## GSTT1L Glutathione transferase, Gallus gallus [E1BUB6]

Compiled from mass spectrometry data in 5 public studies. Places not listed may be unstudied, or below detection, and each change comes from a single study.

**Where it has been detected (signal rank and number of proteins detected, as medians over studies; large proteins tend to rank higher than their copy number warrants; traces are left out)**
* liver  #720 of 3300 (2 studies, 510 to 940)
* breast muscle  #510 of 1300 (1 study)

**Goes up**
* chondrogenic micromass cultures from chicken embryonic limb bud chondroprogenitor cells | day 15 vs day 1 of chondrogenic culture | 16x (n=3)
* chondrogenic micromass cultures from chicken embryonic limb bud chondroprogenitor cells | day 6 vs day 1 of chondrogenic culture | 6.4x (n=3)

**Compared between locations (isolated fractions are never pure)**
* Gallus gallus embryo cells | migrasomes (trypsin) vs cell body | 1.6x lower (n=2)